== M-phase phosphoprotein 8 (Mphosph8) in Mus musculus ==

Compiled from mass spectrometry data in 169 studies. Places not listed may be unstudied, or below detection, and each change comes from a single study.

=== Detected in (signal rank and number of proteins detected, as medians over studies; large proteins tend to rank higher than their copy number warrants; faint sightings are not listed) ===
• MIN6 cells	rank 760 of 8300 (1 study)
• MH22a cells	rank 1000 of 6300 (1 study)
• Th17 cells	rank 1000 of 6000 (1 study)
• marginal zone B cells	rank 1600 of 4900 (1 study)
• splenic marginal zone B cells	rank 1600 of 4900 (1 study)
• MII oocytes	rank 1800 of 5200 (2 studies, 1400 to 2200)
• spermatocytes	rank 2100 of 7000 (1 study)
• femur	rank 2100 of 6200 (1 study)
• E0771 cells	rank 2100 of 6000 (1 study)
• ML-1 cells	rank 2300 of 7000 (1 study)
• round spermatids	rank 2200 of 6100 (2 studies, 1900 to 2600)
• mast cells	rank 2300 of 6600 (1 study)
• T cells	rank 2300 of 6100 (3 studies, 2200 to 4000)
• late 2-cell embryo	rank 2100 of 5200 (2 studies, 1700 to 2500)
• pericytes	rank 2100 of 5000 (1 study)
• late 1-cell embryo	rank 2200 of 5200 (2 studies, 1800 to 2600)
• activated CD4+ T cells	rank 2100 of 4600 (2 studies, 2000 to 2200)
• CGR8 cells	rank 2400 of 6000 (1 study)
• forearm bone	rank 2500 of 6400 (1 study)
• naive CD8+ T cells	rank 2100 of 4300 (1 study)
• testis	rank 2700 of 7200 (5 studies, 2300 to 3800)
• pelvis	rank 2500 of 6100 (1 study)
• embryonic stem cells	rank 2300 of 5000 (21 studies, middle half 2000 to 2500)
• spermatogonia	rank 2500 of 5900 (2 studies, 2300 to 2700)
• Th2 cells	rank 2800 of 7200 (2 studies, 2200 to 3400)
• activated B cells	rank 3000 of 7800 (2 studies, 2300 to 3700)
• B cells	rank 2800 of 6800 (2 studies, 2400 to 3300)
• B16-F10 cells	rank 3000 of 7400 (1 study)
• pluripotent stem cells	rank 2900 of 7000 (1 study)
• lymph node T cells	rank 2900 of 7000 (1 study)
• cortical cultures (Mus musculus with Human alphaherpesvirus 1)	rank 2300 of 4100 (1 study)
• GT1-7 cells	rank 2400 of 4200 (1 study)
• embryo	rank 2800 of 5700 (1 study)
• Neuro-2a cells	rank 3200 of 7200 (2 studies, 2200 to 4300)
• Pfa1 cells	rank 2400 of 4100 (1 study)
• cortical cultures	rank 2500 of 4200 (1 study)
• inhibitory forebrain neurons	rank 2300 of 3800 (1 study)
• kidney glomerulus	rank 3600 of 8800 (1 study)
• colon epithelium (Mus musculus with Citrobacter rodentium)	rank 3100 of 6300 (1 study)
• gastruloids	rank 2800 of 5000 (1 study)
• N9 microglia	rank 3100 of 6300 (1 study)
• embryo head	rank 3400 of 7400 (1 study)
• naive CD4+ T cells	rank 2700 of 4500 (1 study)
• NSC-34 cells	rank 3200 of 6300 (1 study)
• CD4+ T cells	rank 3400 of 7100 (5 studies, 3300 to 4600)
• blood progenitor cells	rank 3800 of 8300 (1 study)
• thymus	rank 3800 of 8000 (1 study)
• mIMCD-3 cells	rank 3000 of 5100 (2 studies, 2500 to 3600)
• cortical GFP-negative cells	rank 2700 of 3900 (2 studies, 2200 to 3200)
• microglia	rank 3600 of 7000 (3 studies, 3400 to 4200)
• anterior presomitic mesoderm	rank 3800 of 7500 (1 study)
• spleen B cells	rank 3300 of 5900 (2 studies, 3100 to 3500)
• somites	rank 3900 of 7500 (1 study)
• spinal cord macrophages	rank 4100 of 8400 (1 study)
• posterior presomitic mesoderm	rank 3900 of 7400 (1 study)
• forebrain excitatory neurons	rank 3100 of 4700 (1 study)
• CD8+ T cells	rank 3900 of 7100 (7 studies, 3000 to 4600)
• head	rank 3500 of 5800 (1 study)
• embryonic fibroblasts	rank 3800 of 6800 (10 studies, middle half 3000 to 4500)
• hepatocytes	rank 3900 of 7100 (2 studies, 3400 to 4400)
• MutuDC cells	rank 3800 of 6400 (1 study)
• NIH-3T3 cells	rank 3900 of 6800 (2 studies, 3400 to 4400)
• hippocampal neurons	rank 4200 of 8000 (1 study)
• pancreatic cancer organoids	rank 3400 of 5100 (1 study)
• neocortex	rank 3400 of 5100 (1 study)
• cytotoxic T cells	rank 4000 of 6600 (1 study)
• bone marrow inflammatory monocytes	rank 4000 of 6700 (1 study)
• hepatoma cells	rank 4600 of 8600 (1 study)
• cortical astrocytes	rank 4100 of 6500 (1 study)
• brain endothelial cells	rank 3800 of 5500 (1 study)
• bone marrow-derived macrophages	rank 4500 of 8000 (2 studies, 4200 to 4900)
• LLC cells	rank 3800 of 5500 (1 study)
• liver sinusoidal endothelial cells	rank 4200 of 6500 (1 study)
• cortical neurons	rank 4000 of 6000 (3 studies, 3300 to 4500)
• BV-2 cells	rank 4100 of 6200 (3 studies, 3000 to 4900)
• blood myeloid cells	rank 4000 of 6000 (1 study)
• IMG microglial cells	rank 4700 of 8100 (1 study)
• colon epithelial cells	rank 4600 of 7700 (1 study)
• fibroblasts	rank 4700 of 7900 (1 study)
• forebrain	rank 4600 of 7600 (1 study)
• retina	rank 4200 of 6100 (1 study)
• cerebellum	rank 4200 of 6000 (1 study)
• pancreatic islets	rank 5000 of 8400 (3 studies, 3800 to 5800)
• glomeruli	rank 5400 of 9700 (1 study)
• small intestine	rank 4600 of 6900 (1 study)
• ovary	rank 4900 of 7900 (1 study)
• kidney	rank 5700 of 11000 (1 study)
• liver	rank 5200 of 8600 (5 studies, 3800 to 5800)
• lung fibroblasts	rank 4800 of 7100 (1 study)
• pancreatic cancer cells	rank 4800 of 7100 (1 study)
• lung	rank 5100 of 7400 (2 studies, 3300 to 6800)
• spleen	rank 5500 of 8600 (3 studies, 2800 to 5900)
• striatum	rank 5700 of 8800 (1 study)
• brain	rank 6000 of 9700 (2 studies, 5900 to 6000)
• Hepa 1-6 cells	rank 5300 of 7800 (1 study)
• hippocampus	rank 5800 of 8400 (1 study)
• primary neurons	rank 6300 of 9200 (1 study)

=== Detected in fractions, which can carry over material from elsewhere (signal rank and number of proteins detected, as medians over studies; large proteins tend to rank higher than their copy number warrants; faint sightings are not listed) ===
• embryonic stem cells, mitotic chromosomes	rank 290 of 3100 (1 study)
• embryonic stem cells, nucleus	rank 680 of 4900 (2 studies, 230 to 1100)
• embryonic fibroblasts, chromatin gradient fraction 4	rank 430 of 1900 (1 study)
• pachytene/diplotene/diakinesis spermatocytes, chromatin	rank 450 of 2000 (1 study)
• pluripotent stem cells, chromatin	rank 790 of 5600 (1 study)
• embryonic stem cells, chromatin	rank 690 of 3500 (5 studies, 360 to 770)
• forebrain excitatory neurons, nucleus	rank 560 of 2100 (1 study)
• early differentiated embryonic stem cells, chromatin	rank 920 of 4200 (1 study)
• epiblast stem cells, chromatin	rank 1100 of 4000 (1 study)

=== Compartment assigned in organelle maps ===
• nuclear chromatin	E14TG2a cells
• chromatin	E14TG2a cells

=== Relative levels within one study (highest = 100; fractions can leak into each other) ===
• microglia 100, BV-2 cells 37, cultured microglia 10
• fractions of neural stem cells: nucleus 100, cytosol 31, whole 29

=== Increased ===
• mouse embryonic fibroblasts and early iPSC colonies during reprogramming with Yamanaka factors | CYLD-deficient vs wild-type, day 4 of reprogramming | 1.7× (n=3)
• mouse embryonic stem cells (E14TG2a) differentiated towards epiblast-like cells | 48 h of epiblast-like cell induction vs untreated | 1.6× (n=4)
• intestinal epithelial cells isolated from the colon of mice | wild-type Citrobacter rodentium infection vs uninfected | 1.5× (n=2)
• mouse embryonic fibroblast (MEF) cells | osmotic stress (sucrose 450 mosm/L, 24 h) vs control medium, both Bpgm knockdown | 2.3× (n=5)
• back skin of adult mice | anti-IL-17RA antibody vs vehicle gel, both with imiquimod | 1.9× (n=6)

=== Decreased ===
• primary B cells from mouse lymph nodes | activated vs naive | 1.5× (n=3)
• membrane fraction of bone marrow cells from INR leukemic mice co-cultured with bone marrow endothelial cells | Compound 27 Elovl1 inhibitor (7 days) vs vehicle | 1.7× (n=3)
• EpCAM+ colonic epithelial cells sorted from distal colon of C57BL/6 mice | C. rodentium-attached vs non-attached cells, wild-type infection at 6 dpi | 1.3× (n=3)
• mouse embryonic stem cell-derived gastruloids | 96 h vs 0 h | 1.8× (n=3)
• mouse embryonic stem cell-derived gastruloids | 120 h vs 0 h | 1.6× (n=3)
• mouse Hepa1-6 hepatoma cells | 6-AN/Cys@ZIF-8 (24 h) vs untreated | 1.6× (n=4)
• primary myoblasts isolated from mouse gastrocnemius muscle and expanded in culture | ERK inhibitor (24 h) vs DMSO | quantified only in DMSO control (n=3)
• back skin of adult mice | imiquimod with vehicle gel vs vehicle gel only | 2.6× (n=6)

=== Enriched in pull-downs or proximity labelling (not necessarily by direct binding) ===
• streptavidin pull-downs of EdU-labelled DNA-bound proteins from murine polyomavirus-infected C57 mouse embryonic fibroblasts | EdU pulse-chase (2 h) vs DMSO control with 2 h chase | quantified only in Chase EdU (n=5)
• streptavidin pull-downs of nuclear lysates from mouse embryonic stem cells expressing BASU-tagged constructs | CBX1 reader-BASU pull-down vs nuclear BASU alone | 3.9× (n=4)
• mitotic lysate pellet of metaphase-arrested mouse E14Tg2a embryonic stem cells | flow-sorted mitotic chromosomes vs mitotic lysate pellet | 4.9× (n=3)
• streptavidin pull-downs after antibody-targeted ProtA-Turbo biotinylation in mouse embryonic stem cells | H3K9me3-targeted ProtA-Turbo vs IgG-targeted control, in Suv39h wild-type cells | 2.7× (n=2)
• anti-FLAG pull-downs from nuclear extracts of mouse embryonic stem cells | Flag-SUZ12-L pull-down vs untagged Suz12 knockout | quantified only in SUZ12-L rescue (n=3)
• streptavidin pull-downs of biotinylated proteins from S-phase synchronized mouse NIH3T3 cells | MCM2-TurboID pull-down vs control | quantified only in MCM2 (n=2)
• streptavidin pull-downs of biotinylated proteins from S-phase synchronized mouse NIH3T3 cells | POLE3-TurboID pull-down vs control | quantified only in POLE3 (n=2)
• streptavidin pull-downs of biotinylated proteins from S-phase synchronized mouse NIH3T3 cells | POLE4-TurboID pull-down vs control | quantified only in POLE4 (n=2)

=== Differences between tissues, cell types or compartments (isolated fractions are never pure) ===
• Mus musculus nuclear extract | kidney vs liver, ZT7 | 2× lower (n=3)
• Mus musculus | liver vs brain | 1.5× higher (n=2)
• Mus musculus nuclear extract | lung vs liver, ZT7 | 3.1× lower (n=3)
• mouse neural stem cells | nucleus vs whole cell input | 3.5× higher (n=4)
• mouse neural stem cells | nucleus vs cytosol | 3.2× higher (n=4)

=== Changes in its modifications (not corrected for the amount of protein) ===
• S28 phosphorylation (Q3TYA6): mouse embryonic stem cells (E14TG2a) differentiated towards epiblast-like cells | 1 h of epiblast-like cell induction vs untreated | 3.4× lower (n=4)
• S379 phosphorylation (Q3TYA6): 3T3-L1 adipocytes differentiated in culture from fibroblasts | BCNU and auranofin (2 h) vs untreated, both stimulated with insulin | 1.9× higher (n=4)
• S379 phosphorylation (Q3TYA6): mouse 3T3-L1 adipocytes differentiated in culture | insulin (100 nM, 10 min) vs no insulin, in control cells | 1.9× higher (n=6)
• S379 phosphorylation (Q3TYA6): mouse 3T3-L1 adipocytes differentiated in culture | insulin (100 nM, 10 min) vs no insulin, in dexamethasone-treated cells | 2.1× higher (n=4)
• S379 phosphorylation (Q3TYA6): ULK1/ULK2 double knockout mouse embryonic fibroblasts | HBSS starvation (1 h) vs fed DMEM, in ULK1-re-expressing cells | 1.8× lower (n=5)
• S379 phosphorylation (Q3TYA6): mouse embryonic stem cells grown in SILAC medium | etoposide (0.5 µM, 4 h) vs untreated | 1.6× lower (n=2)
• S392 phosphorylation (Q3TYA6): hippocampus of adult male C57BL/6N mice | pilocarpine-induced status epilepticus vs mock treatment, both 4 h after, diazepam given to both | 4.8× higher (n=4)
• S400 phosphorylation (Q3TYA6): mouse embryonic stem cells (E14TG2a) differentiated towards epiblast-like cells | 30 min of epiblast-like cell induction vs untreated | 5.4× higher (n=4)
• S400 phosphorylation (Q3TYA6): Erk1-knockout, Erk2-null mouse embryonic stem cells expressing analogue-sensitive Erk2 Q103A and inducible cRAF-ErT2 | 4OHT induction of cRAF-ErT2 (2 h) vs non-induced, both with DMSO | 4.3× higher (n=3)
• S400 phosphorylation (Q3TYA6): Erk1-knockout, Erk2-null mouse embryonic stem cells expressing analogue-sensitive Erk2 Q103A and inducible cRAF-ErT2 | 1-NM-PP1 vs DMSO pretreatment, both with 4OHT induction | 3.3× lower (n=3)